Proteome of the young adult mouse ventricular septum (rows 1–356 of 4634)

The interventricular septum, the muscular wall separating the left and right ventricles, was dissected from saline-perfused hearts of 3-month-old male C57BL/6J mice. Its proteins were measured by label-free data-independent acquisition mass spectrometry.

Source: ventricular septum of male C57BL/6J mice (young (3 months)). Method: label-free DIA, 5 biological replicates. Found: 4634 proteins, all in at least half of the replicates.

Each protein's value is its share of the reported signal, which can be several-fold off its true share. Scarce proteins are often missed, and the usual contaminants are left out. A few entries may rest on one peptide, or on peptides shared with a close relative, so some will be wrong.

rank	symbol	description	share (ppm)
1	Atp5f1a	ATP synthase F(1) complex subunit alpha, mitochondrial	50000
2	Myh6	Myosin-6	34000
3	Myl2	Myosin regulatory light chain 2, ventricular/cardiac muscle isoform	29000
4	Mdh2	Malate dehydrogenase, mitochondrial	24000
5	Fabp3	Fatty acid-binding protein, heart	21000
6	Mdh1	Malate dehydrogenase, cytoplasmic	18000
7	H4c1	Histone H4	18000
8	Cox6b1	Cytochrome c oxidase subunit 6B1	17000
9	Slc25a4	ADP/ATP translocase 1	16000
10	Atp5mf	ATP synthase F(0) complex subunit f, mitochondrial	15000
11	Aco2	Aconitate hydratase, mitochondrial	15000
12	Idh2	Isocitrate dehydrogenase [NADP], mitochondrial	15000
13	Atp5f1b	ATP synthase F(1) complex catalytic subunit beta, mitochondrial	14000
14	Tnni3	Troponin I, cardiac muscle	13000
15	Hadhb	Trifunctional enzyme subunit beta, mitochondrial	12000
16	Tnnt2	Troponin T, cardiac muscle	11000
17	Myl3	Myosin light chain 3	11000
18	Ckm	Creatine kinase M-type	10000
19	Cox6c	Cytochrome c oxidase subunit 6C	9700
20	Hadh	Hydroxyacyl-coenzyme A dehydrogenase, mitochondrial	9000
21	Atp2a2	Sarcoplasmic/endoplasmic reticulum calcium ATPase 2	8900
22	Alb	Albumin	8700
23	Hbb-b1	Hemoglobin subunit beta-1	8500
24	Actn2	Alpha-actinin-2	8500
25	Atp5po	ATP synthase peripheral stalk subunit OSCP, mitochondrial	8500
26	Acaa2	3-ketoacyl-CoA thiolase, mitochondrial	8100
27	Ckmt2	Creatine kinase S-type, mitochondrial	8100
28	Etfa	Electron transfer flavoprotein subunit alpha, mitochondrial	7700
29	Cs	Citrate synthase, mitochondrial	7700
30	Acadm	Medium-chain specific acyl-CoA dehydrogenase, mitochondrial	7300
31	Gapdh	Glyceraldehyde-3-phosphate dehydrogenase	6900
32	Ldhb	L-lactate dehydrogenase B chain	6800
33	Hadha	Trifunctional enzyme subunit alpha, mitochondrial	6000
34	Ndufa4	Cytochrome c oxidase subunit NDUFA4	5900
35	Ndufa13	NADH dehydrogenase [ubiquinone] 1 alpha subcomplex subunit 13	5900
36	Vdac1	Non-selective voltage-gated ion channel VDAC1	5300
37	Etfb	Electron transfer flavoprotein subunit beta	5200
38	Cycs	Cytochrome c, somatic	5100
39	Aldoa	Fructose-bisphosphate aldolase A	5100
40	Mb	Myoglobin	5100
41	Acadl	Long-chain specific acyl-CoA dehydrogenase, mitochondrial	4900
42	Pdha1	Pyruvate dehydrogenase E1 component subunit alpha, somatic form, mitochondrial	4800
43	Sdhb	Succinate dehydrogenase [ubiquinone] iron-sulfur subunit, mitochondrial	4800
44	Uqcrc2	Cytochrome b-c1 complex subunit 2, mitochondrial	4800
45	Dlst	Dihydrolipoyllysine-residue succinyltransferase component of 2-oxoglutarate dehydrogenase complex, mitochondrial	4800
46	Atp5pb	ATP synthase peripheral stalk subunit b, mitochondrial	4700
47	Mybpc3	Myosin-binding protein C, cardiac-type	4600
48	Acta1	Actin, alpha skeletal muscle	4500
49	Got2	Aspartate aminotransferase, mitochondrial	4300
50	Slc25a3	Solute carrier family 25 member 3	4200
51	Decr1	2,4-dienoyl-CoA reductase [(3E)-enoyl-CoA-producing], mitochondrial	4100
52	Ldb3	LIM domain-binding protein 3	3800
53	Pygm	Glycogen phosphorylase, muscle form	3700
54	Ak1	Adenylate kinase isoenzyme 1	3600
55	Sucla2	Succinate--CoA ligase [ADP-forming] subunit beta, mitochondrial	3600
56	Cox4i1	Cytochrome c oxidase subunit 4 isoform 1, mitochondrial	3500
57	Atp5f1c	ATP synthase F(1) complex subunit gamma, mitochondrial	3400
58	Des	Desmin	3400
59	Sdha	Succinate dehydrogenase [ubiquinone] flavoprotein subunit, mitochondrial	3200
60	Echs1	Enoyl-CoA hydratase, mitochondrial	3100
61	Pkm	Pyruvate kinase PKM	3100
62	Ogdh	2-oxoglutarate dehydrogenase complex component E1	3000
63	Pgam2	Phosphoglycerate mutase 2	3000
64	Acsl1	Long-chain-fatty-acid--CoA ligase 1	3000
65	Ndufv1	NADH dehydrogenase [ubiquinone] flavoprotein 1, mitochondrial	3000
66	Eno3	Beta-enolase	2900
67	Eci1	Enoyl-CoA delta isomerase 1, mitochondrial	2900
68	Uqcrb	Cytochrome b-c1 complex subunit 7	2900
69	Vdac2	Non-selective voltage-gated ion channel VDAC2	2900
70	Got1	Aspartate aminotransferase, cytoplasmic	2800
71	Myoz2	Myozenin-2	2700
72	Atp5f1e	ATP synthase F(1) complex subunit epsilon, mitochondrial	2700
73	Ndufs1	NADH-ubiquinone oxidoreductase 75 kDa subunit, mitochondrial	2700
74	Tpi1	Triosephosphate isomerase	2600
75	Atp5mj	ATP synthase F(0) complex subunit j, mitochondrial	2600
76	Ndufs7	NADH dehydrogenase [ubiquinone] iron-sulfur protein 7, mitochondrial	2600
77	Cpt1b	Carnitine O-palmitoyltransferase 1, muscle isoform	2500
78	Acadvl	Very long-chain specific acyl-CoA dehydrogenase, mitochondrial	2500
79	Pdlim5	PDZ and LIM domain protein 5	2500
80	Fh	Fumarate hydratase, mitochondrial	2500
81	Fhl2	Four and a half LIM domains protein 2	2500
82	Oxct1	Succinyl-CoA:3-ketoacid coenzyme A transferase 1, mitochondrial	2500
83	Mtco2	Cytochrome c oxidase subunit 2	2500
84	Etfdh	Electron transfer flavoprotein-ubiquinone oxidoreductase, mitochondrial	2500
85	Atp1a1	Sodium/potassium-transporting ATPase subunit alpha-1	2400
86	Ndufb7	NADH dehydrogenase [ubiquinone] 1 beta subcomplex subunit 7	2400
87	Mtatp8	ATP synthase F(0) complex subunit 8	2400
88	Idh3g	Isocitrate dehydrogenase [NAD] subunit gamma 1, mitochondrial	2400
89	Ndufb11	NADH dehydrogenase [ubiquinone] 1 beta subcomplex subunit 11, mitochondrial	2400
90	Acat1	Acetyl-CoA acetyltransferase, mitochondrial	2300
91	Atp5mg	ATP synthase F(0) complex subunit g, mitochondrial	2300
92	Hspd1	60 kDa heat shock protein, mitochondrial	2200
93	Tufm	Elongation factor Tu, mitochondrial	2200
94	Ndufa10	NADH dehydrogenase [ubiquinone] 1 alpha subcomplex subunit 10, mitochondrial	2200
95	H1-4	Histone H1.4	2100
96	Casq2	Calsequestrin-2	2000
97	Slc25a5	ADP/ATP translocase 2	2000
98	Ndufb3	NADH dehydrogenase [ubiquinone] 1 beta subcomplex subunit 3	2000
99	Ttn	Titin	2000
100	Nipsnap2	Protein NipSnap homolog 2	2000
101	Nme2	Nucleoside diphosphate kinase B	1900
102	Ndufb8	NADH dehydrogenase [ubiquinone] 1 beta subcomplex subunit 8, mitochondrial	1900
103	Ndufa12	NADH dehydrogenase [ubiquinone] 1 alpha subcomplex subunit 12	1900
104	Acads	Short-chain specific acyl-CoA dehydrogenase, mitochondrial	1800
105	Ndufa9	NADH dehydrogenase [ubiquinone] 1 alpha subcomplex subunit 9, mitochondrial	1800
106	Cd36	Platelet glycoprotein 4	1800
107	Hspa8	Heat shock cognate 71 kDa protein	1800
108	Vdac3	Non-selective voltage-gated ion channel VDAC3	1800
109	Hsp90ab1	Heat shock protein HSP 90-beta	1800
110	Atp5mk	ATP synthase F(0) complex subunit k, mitochondrial	1800
111	Slc25a12	Electrogenic aspartate/glutamate antiporter SLC25A12, mitochondrial	1800
112	Tpm1	Tropomyosin alpha-1 chain	1800
113	Pgk1	Phosphoglycerate kinase 1	1800
114	Ndufb4	NADH dehydrogenase [ubiquinone] 1 beta subcomplex subunit 4	1700
115	Pdhb	Pyruvate dehydrogenase E1 component subunit beta, mitochondrial	1700
116	Immt	MICOS complex subunit Mic60	1700
117	Acot13	Acyl-coenzyme A thioesterase 13	1700
118	Ldha	L-lactate dehydrogenase A chain	1600
119	Ndufa7	NADH dehydrogenase [ubiquinone] 1 alpha subcomplex subunit 7	1600
120	Ndufs3	NADH dehydrogenase [ubiquinone] iron-sulfur protein 3, mitochondrial	1500
121	Atp5pd	ATP synthase peripheral stalk subunit d, mitochondrial	1500
122	Eef1a2	Elongation factor 1-alpha 2	1500
123	Chchd3	MICOS complex subunit Mic19	1500
124	Crat	Carnitine O-acetyltransferase	1400
125	Cox7c	Cytochrome c oxidase subunit 7C, mitochondrial	1400
126	Slc25a11	Mitochondrial 2-oxoglutarate/malate carrier protein	1400
127	Vim	Vimentin	1400
128	Atp5me	ATP synthase F(0) complex subunit e, mitochondrial	1400
129	Ndufs2	NADH dehydrogenase [ubiquinone] iron-sulfur protein 2, mitochondrial	1400
130	Macrod1	ADP-ribose glycohydrolase MACROD1	1400
131	Hba	Hemoglobin subunit alpha	1300
132	Tf	Serotransferrin	1300
133	Dlat	Dihydrolipoyllysine-residue acetyltransferase component of pyruvate dehydrogenase complex, mitochondrial	1300
134	Ndufb5	NADH dehydrogenase [ubiquinone] 1 beta subcomplex subunit 5, mitochondrial	1200
135	Gpi	Glucose-6-phosphate isomerase	1200
136	Actb/Actg1	Actin, cytoplasmic 1	1200
137	Cisd1	CDGSH iron-sulfur domain-containing protein 1	1100
138	H1-2/H1-3	Histone H1.2	1100
139	Srl	Sarcalumenin	1100
140	Hspa5	Endoplasmic reticulum chaperone BiP	1100
141	Slc25a20	Mitochondrial carnitine/acylcarnitine carrier protein	1100
142	Aldh6a1	Methylmalonate-semialdehyde/malonate-semialdehyde dehydrogenase [acylating], mitochondrial	1100
143	Acot2	Acyl-coenzyme A thioesterase 2, mitochondrial	1100
144	Myom1	Myomesin-1	1000
145	Auh	Methylglutaconyl-CoA hydratase, mitochondrial	1000
146	Akr1b1	Aldo-keto reductase family 1 member B1	1000
147	Cavin1	Caveolae-associated protein 1	990
148	Idh3a	Isocitrate dehydrogenase [NAD] subunit alpha, mitochondrial	990
149	Hspa9	Stress-70 protein, mitochondrial	990
150	Suclg1	Succinate--CoA ligase [ADP/GDP-forming] subunit alpha, mitochondrial	970
151	Mtch2	Mitochondrial carrier homolog 2	970
152	Bdh1	D-beta-hydroxybutyrate dehydrogenase, mitochondrial	970
153	Ivd	Isovaleryl-CoA dehydrogenase, mitochondrial	960
154	Ppia	Peptidyl-prolyl cis-trans isomerase A	940
155	Slc25a13	Electrogenic aspartate/glutamate antiporter SLC25A13, mitochondrial	930
156	Apoo	MICOS complex subunit Mic26	920
157	Pfkm	ATP-dependent 6-phosphofructokinase, muscle type	900
158	Pygb	Glycogen phosphorylase, brain form	880
159	Gstm2	Glutathione S-transferase Mu 2	870
160	Gstm1	Glutathione S-transferase Mu 1	860
161	Uqcrc1	Cytochrome b-c1 complex subunit 1, mitochondrial	850
162	Anxa6	Annexin A6	840
163	Ndufb9	NADH dehydrogenase [ubiquinone] 1 beta subcomplex subunit 9	840
164	Ywhaz	14-3-3 protein zeta/delta	830
165	Rab1b	Ras-related protein Rab-1B	830
166	Ndufs4	NADH dehydrogenase [ubiquinone] iron-sulfur protein 4, mitochondrial	820
167	Dld	Dihydrolipoyl dehydrogenase, mitochondrial	820
168	Phb2	Prohibitin-2	820
169	Cpt2	Carnitine O-palmitoyltransferase 2, mitochondrial	820
170	Msn	Moesin	820
171	Pgm1	Phosphoglucomutase-1	810
172	H2ac20/Hist2h2aa1	Histone H2A type 2-C	790
173	Rab6a	Ras-related protein Rab-6A	760
174	Hsd17b10	3-hydroxyacyl-CoA dehydrogenase type-2	760
175	Pfn1	Profilin-1	760
176	Aldh2	Aldehyde dehydrogenase, mitochondrial	750
177	Acad10	Acyl-CoA dehydrogenase family member 10	750
178	Samm50	Sorting and assembly machinery component 50 homolog	750
179	Cav1	Caveolin-1	730
180	Prdx5	Peroxiredoxin-5, mitochondrial	720
181	Selenbp1	Methanethiol oxidase	720
182	Cfl1	Cofilin-1	710
183	Cryab	Alpha-crystallin B chain	710
184	Acss1	Acetyl-coenzyme A synthetase 2-like, mitochondrial	700
185	Gsta4	Glutathione S-transferase A4	670
186	Ndufa6	NADH dehydrogenase [ubiquinone] 1 alpha subcomplex subunit 6	670
187	Cyc1	Cytochrome c1, heme protein, mitochondrial	670
188	Nebl	Nebulette	660
189	Fam162a	Protein FAM162A	660
190	Ndufs5	NADH dehydrogenase [ubiquinone] iron-sulfur protein 5	660
191	Ech1	Delta(3,5)-Delta(2,4)-dienoyl-CoA isomerase, mitochondrial	650
192	Uqcrfs1	Cytochrome b-c1 complex subunit Rieske, mitochondrial	650
193	Pln	Phospholamban	650
194	Rps27a	Ubiquitin-ribosomal protein eS31 fusion protein	640
195	Ephx2	Bifunctional epoxide hydrolase 2	630
196	Gsto1	Glutathione S-transferase omega-1	630
197	Lmna	Prelamin-A/C	620
198	Eef2	Elongation factor 2	620
199	Hnrnpa2b1	Heterogeneous nuclear ribonucleoproteins A2/B1	610
200	Gnb2	Guanine nucleotide-binding protein G(I)/G(S)/G(T) subunit beta-2	600
201	Vcl	Vinculin	600
202	Phb1	Prohibitin 1	590
203	Eno1	Alpha-enolase	590
204	Hibch	3-hydroxyisobutyryl-CoA hydrolase, mitochondrial	580
205	Rpl27a	Large ribosomal subunit protein uL15	570
206	Bcat2	Branched-chain-amino-acid aminotransferase, mitochondrial	570
207	Hspe1	10 kDa heat shock protein, mitochondrial	560
208	Cfl2	Cofilin-2	560
209	Fabp4	Fatty acid-binding protein, adipocyte	550
210	Mtfp1	Mitochondrial fission process protein 1	550
211	Tubb4b	Tubulin beta-4B chain	550
212	Hk1	Hexokinase-1	540
213	Sdhc	Succinate dehydrogenase cytochrome b560 subunit, mitochondrial	540
214	Cox7a1	Cytochrome c oxidase subunit 7A1, mitochondrial	530
215	Pcca	Propionyl-CoA carboxylase alpha chain, mitochondrial	530
216	Eci2	Enoyl-CoA delta isomerase 2	530
217	Tnnc1	Troponin C, slow skeletal and cardiac muscles	520
218	Col6a1	Collagen alpha-1(VI) chain	510
219	Atp5pf	ATP synthase peripheral stalk subunit F6, mitochondrial	510
220	Coq8a	Atypical kinase COQ8A, mitochondrial	500
221	Capza2	F-actin-capping protein subunit alpha-2	500
222	Prdx1	Peroxiredoxin-1	500
223	Glud1	Glutamate dehydrogenase 1, mitochondrial	490
224	Rap1a/Rap1b	Ras-related protein Rap-1A	490
225	Hspg2	Basement membrane-specific heparan sulfate proteoglycan core protein	490
226	Sod2	Superoxide dismutase [Mn], mitochondrial	480
227	Gpx4	Phospholipid hydroperoxide glutathione peroxidase GPX4	480
228	Col1a2	Collagen alpha-2(I) chain	480
229	Hsd17b8	(3R)-3-hydroxyacyl-CoA dehydrogenase	470
230	Mtnd1	NADH-ubiquinone oxidoreductase chain 1	470
231	Hsdl2	Hydroxysteroid dehydrogenase-like protein 2	460
232	Clybl	Citramalyl-CoA lyase, mitochondrial	460
233	Anxa2	Annexin A2	460
234	H1-0	Histone H1.0	450
235	Ndufa11	NADH dehydrogenase [ubiquinone] 1 alpha subcomplex subunit 11	440
236	Tuba4a	Tubulin alpha-4A chain	430
237	Cox7a2	Cytochrome c oxidase subunit 7A2, mitochondrial	430
238	Serpina1d	Alpha-1-antitrypsin 1-4	430
239	Adprhl1	Inactive ADP-ribosyltransferase ARH2	420
240	Gstk1	Glutathione S-transferase kappa 1	420
241	Aqp1	Aquaporin-1	420
242	Ugp2	UTP--glucose-1-phosphate uridylyltransferase	410
243	Dhrs4	Dehydrogenase/reductase SDR family member 4	410
244	Atp1b1	Sodium/potassium-transporting ATPase subunit beta-1	410
245	Suclg2	Succinate--CoA ligase [GDP-forming] subunit beta, mitochondrial	400
246	Ndufa2	NADH dehydrogenase [ubiquinone] 1 alpha subcomplex subunit 2	400
247	Oat	Ornithine aminotransferase, mitochondrial	400
248	Csrp3	Cysteine and glycine-rich protein 3	400
249	Sorbs2	Sorbin and SH3 domain-containing protein 2	400
250	Hsp90b1	Endoplasmin	390
251	Rpl14	Large ribosomal subunit protein eL14	380
252	Apool	MICOS complex subunit Mic27	380
253	Rps6	Small ribosomal subunit protein eS6	380
254	Fkbp3	Peptidyl-prolyl cis-trans isomerase FKBP3	380
255	Prdx6	Peroxiredoxin-6	370
256	Mt-Cyb	Cytochrome b	370
257	Ryr2	Ryanodine receptor 2	370
258	Mpc2	Mitochondrial pyruvate carrier 2	360
259	Flnc	Filamin-C	360
260	Rps16	Small ribosomal subunit protein uS9	360
261	Pccb	Propionyl-CoA carboxylase beta chain, mitochondrial	360
262	Lama2	Laminin subunit alpha-2	360
263	Qdpr	Dihydropteridine reductase	350
264	Vcp	Transitional endoplasmic reticulum ATPase	350
265	Capzb	F-actin-capping protein subunit beta	350
266	Ckb	Creatine kinase B-type	350
267	Wdr1	WD repeat-containing protein 1	340
268	Rpl7	Large ribosomal subunit protein uL30	340
269	Ywhag	14-3-3 protein gamma	340
270	Trim72	Tripartite motif-containing protein 72	340
271	Rps18	Small ribosomal subunit protein uS13	340
272	Bsg	Basigin	340
273	Dnaja3	DnaJ homolog subfamily A member 3, mitochondrial	340
274	Scp2	Sterol carrier protein 2	340
275	Rac1	Ras-related C3 botulinum toxin substrate 1	330
276	Rpl11	Large ribosomal subunit protein uL5	330
277	Dnm1l	Dynamin-1-like protein	330
278	Ndufb10	NADH dehydrogenase [ubiquinone] 1 beta subcomplex subunit 10	330
279	Hk2	Hexokinase-2	330
280	Ndufa5	NADH dehydrogenase [ubiquinone] 1 alpha subcomplex subunit 5	330
281	Tomm40	Mitochondrial import receptor subunit TOM40 homolog	330
282	Sdr39u1	Epimerase family protein SDR39U1	330
283	Col4a2	Collagen alpha-2(IV) chain	330
284	Pdia3	Protein disulfide-isomerase A3	330
285	Mccc1	Methylcrotonoyl-CoA carboxylase subunit alpha, mitochondrial	320
286	Rpl12	Large ribosomal subunit protein uL11	320
287	Cox5b	Cytochrome c oxidase subunit 5B, mitochondrial	320
288	Pdk1	[Pyruvate dehydrogenase (acetyl-transferring)] kinase isozyme 1, mitochondrial	320
289	Sptan1	Spectrin alpha chain, non-erythrocytic 1	320
290	Ca2	Carbonic anhydrase 2	320
291	Rps9	Small ribosomal subunit protein uS4	320
292	Rpl13	Large ribosomal subunit protein eL13	310
293	Ndufa3	NADH dehydrogenase [ubiquinone] 1 alpha subcomplex subunit 3	310
294	Dsp	Desmoplakin	310
295	Arf5	ADP-ribosylation factor 5	310
296	Gyg1	Glycogenin-1	310
297	Mccc2	Methylcrotonoyl-CoA carboxylase beta chain, mitochondrial	310
298	Aifm1	Apoptosis-inducing factor 1, mitochondrial	310
299	Rpl26	Large ribosomal subunit protein uL24	310
300	Rpl22	Large ribosomal subunit protein eL22	310
301	Dstn	Destrin	310
302	Lonp1	Lon protease homolog, mitochondrial	300
303	Esd	S-formylglutathione hydrolase	300
304	Dbt	Lipoamide acyltransferase component of branched-chain alpha-keto acid dehydrogenase complex, mitochondrial	300
305	Rps3	Small ribosomal subunit protein uS3	300
306	Rpl18	Large ribosomal subunit protein eL18	300
307	Ran	GTP-binding nuclear protein Ran	300
308	Prxl2b	Prostamide/prostaglandin F synthase	300
309	Grhpr	Glyoxylate reductase/hydroxypyruvate reductase	300
310	Gna13	Guanine nucleotide-binding protein subunit alpha-13	300
311	Pdhx	Pyruvate dehydrogenase protein X component, mitochondrial	300
312	Eef1g	Elongation factor 1-gamma	290
313	Chchd2	Coiled-coil-helix-coiled-coil-helix domain-containing protein 2	290
314	Lrpprc	Leucine-rich PPR motif-containing protein, mitochondrial	290
315	Iars2	Isoleucine--tRNA ligase, mitochondrial	290
316	Jup	Junction plakoglobin	290
317	Rpl6	Large ribosomal subunit protein eL6	290
318	Col6a2	Collagen alpha-2(VI) chain	290
319	Acadsb	Short/branched chain specific acyl-CoA dehydrogenase, mitochondrial	290
320	Cltc	Clathrin heavy chain 1	290
321	Ablim1	Actin-binding LIM protein 1	290
322	Kyat3	Kynurenine--oxoglutarate transaminase 3	290
323	Rps4x	Small ribosomal subunit protein eS4	280
324	Pkp2	Plakophilin-2	280
325	Fga	Fibrinogen alpha chain	280
326	Naca	Nascent polypeptide-associated complex subunit alpha, muscle-specific form	280
327	Anxa5	Annexin A5	280
328	Rack1	Small ribosomal subunit protein RACK1	280
329	Arf3/Arf1	ADP-ribosylation factor 3	270
330	Serpinc1	Antithrombin-III	270
331	Hspb7	Heat shock protein beta-7	270
332	Sptbn1	Spectrin beta chain, non-erythrocytic 1	270
333	Rpl4	Large ribosomal subunit protein uL4	270
334	Uqcrq	Cytochrome b-c1 complex subunit 8	270
335	Aldh5a1	Succinate-semialdehyde dehydrogenase, mitochondrial	270
336	Bckdha	2-oxoisovalerate dehydrogenase subunit alpha, mitochondrial	270
337	Ssbp1	Single-stranded DNA-binding protein, mitochondrial	270
338	Sorbs1	Sorbin and SH3 domain-containing protein 1	270
339	Srsf3	Serine/arginine-rich splicing factor 3	270
340	Prdx3	Thioredoxin-dependent peroxide reductase, mitochondrial	270
341	Pdk2	[Pyruvate dehydrogenase (acetyl-transferring)] kinase isozyme 2, mitochondrial	270
342	Afg3l2	Mitochondrial inner membrane m-AAA protease component AFG3L2	270
343	Vwa8	von Willebrand factor A domain-containing protein 8	270
344	Gdi2	Rab GDP dissociation inhibitor beta	270
345	Plin4	Perilipin-4	260
346	Atp1a2	Sodium/potassium-transporting ATPase subunit alpha-2	260
347	Hpx	Hemopexin	260
348	Rpl24	Large ribosomal subunit protein eL24	260
349	Pzp	Pregnancy zone protein	250
350	Hnrnpa3	Heterogeneous nuclear ribonucleoprotein A3	250
351	Ndufc2	NADH dehydrogenase [ubiquinone] 1 subunit C2	250
352	Rpl36	Large ribosomal subunit protein eL36	250
353	Hnrnpk	Heterogeneous nuclear ribonucleoprotein K	250
354	Gatd3	Glutamine amidotransferase-like class 1 domain-containing protein 3, mitochondrial	250
355	Nid1	Nidogen-1	240
356	Ak2	Adenylate kinase 2, mitochondrial	240

Mitochondrial ATP synthase subunit alpha heads the list, followed by cardiac myosin, ventricular myosin light chain 2 and heart fatty-acid-binding protein, reflecting the oxidative, contractile nature of ventricular muscle. Albumin and hemoglobin come from blood left in the tissue.